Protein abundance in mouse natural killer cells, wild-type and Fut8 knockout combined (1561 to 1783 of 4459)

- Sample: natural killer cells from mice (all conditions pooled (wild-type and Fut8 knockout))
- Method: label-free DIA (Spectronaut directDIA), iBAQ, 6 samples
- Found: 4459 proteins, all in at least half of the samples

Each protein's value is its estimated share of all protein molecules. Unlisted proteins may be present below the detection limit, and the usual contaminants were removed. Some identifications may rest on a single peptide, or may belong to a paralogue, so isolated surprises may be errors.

Symbol	Share (ppm)
Nrbp1	58
Gtf2f1	58
Dtx3l	58
Dnajb6	58
Pdlim2	58
Ermp1	58
Dtymk	58
Pelp1	58
Igbp1	58
Laptm5	58
Ddx47	58
Lrch4	58
Nckap1l	58
Csprs	58
Acadvl	58
Gsdmd	57
Rab9a	57
Nup50	57
Shc1	57
Sec63	57
Rrm2	57
Gmppa	57
Fundc2	57
Prpf6	57
Man2a1	57
Smchd1	57
Chmp1b1	57
Mgat1	57
Mtco1	57
Tecpr1	57
Npc1	57
Llph	57
Pus1	57
Timm9	57
Fbxo6	57
Iars2	57
Dpm3	57
Derl1	56
Csnk2a2	56
Mecr	56
Gtf2i	56
Gga1	56
Fip1l1	56
Ripk1	56
Gcat	56
Slc44a2	56
Rpl7l1	56
Ddx18	56
Prkd2	56
Bzw2	56
Idh1	56
Nceh1	56
Lrpap1	56
Pip4k2c	56
Fhl3	56
Plekha2	55
Rps19bp1	55
Ap3b1	55
Nup43	55
Bcas2	55
Ccar1	55
Mrpl4	55
Kif11	55
Nup58	55
Mrpl49	55
Larp7	55
Znf512	55
Ptp4a2	55
Rap1gds1	55
Itga1	55
Gusb	55
Fads2	54
Mpst	54
Gcn1	54
Prpf38a	54
Ipo4	54
Selenot	54
Atp6v1d	54
Cdk4	54
Dnajc16	53
Alox5	53
Lpcat3	53
Ap2a2	53
Lypla1	53
Tbl1xr1	53
Fli1	53
Tmem123	53
Mcu	53
Ifi204	53
Arglu1	53
Strn	53
Glg1	53
Scly	53
Slk	53
Sipa1	53
Cd69	53
Xrcc5	53
Creld2	53
Itm2c	53
Upp1	53
Exosc1	53
Ppp1r12a	53
Vamp7	53
Ppp5c	53
Sh2d2a	52
Git2	52
Mrpl55	52
Ddx23	52
Spag7	52
Thyn1	52
Gid8	52
Gng5	52
Mpc2	52
Osgep	52
Snx17	52
Rpe	52
Uba5	52
Trappc4	52
Scimp	51
Arih1	51
Ddi2	51
Hspa4l	51
Pgam5	51
Cers2	51
Carhsp1	51
Picalm	51
Nup205	51
Pip4k2b	51
Mrps6	51
Lsm12	51
Arl2	51
RtcA	51
Preb	51
Gabpa	51
Nat10	51
Mrpl58	51
Gaa	51
Gem	51
Stx4	51
Jpt2	51
Nomo1	50
Cmtr1	50
Gtf2b	50
Cox7c	50
Pitrm1	50
Ugp2	50
Rwdd1	50
Exosc4	50
Skic8	50
Rbm17	50
Cul1	50
Dhrs11	50
Pdxk	50
Zmat2	49
Micos10	49
Gm2a	49
Tubg1	49
Inpp5b	49
Rabep2	49
Cmpk2	49
Msi2	49
Syne3	49
Tollip	49
Dguok	49
Ccar2	49
Sema4a	49
Emc4	48
Exosc2	48
Ngly1	48
Nfyc	48
Ago2	48
Galnt7	48
Sec62	48
Tmem50a	48
Psmf1	48
Add3	48
Kif13b	48
Rab5b	48
Nploc4	48
Ptgr3	48
Ctnnbl1	48
Pkn1	48
Rcn2	48
Rabif	48
Zc3h15	48
Gtpbp4	48
Lyrm4	48
Ogfr	47
Rasa1	47
Ndufb1	47
Ppm1h	47
Rcsd1	47
Metap1	47
Kpna2	47
Ankfy1	47
Cggbp1	47
Dera	47
Dnajc1	47
Pold1	47
Swap70	47
Flot1	47
Agk	47
Prkaca	47
Zc3hav1	47
Mrpl13	47
Rragc	47
Lyn	47
Nup98	47
Pycr1	47
Ik	47
Dhx58	47
Lactb2	47
Akt1	47
Fryl	46
Polr2g	46
Akt2	46
Gimap8	46
Nxf1	46
Safb2	46
Cdc42se2	46
Rheb	46
Ncapg	46
Pym1	46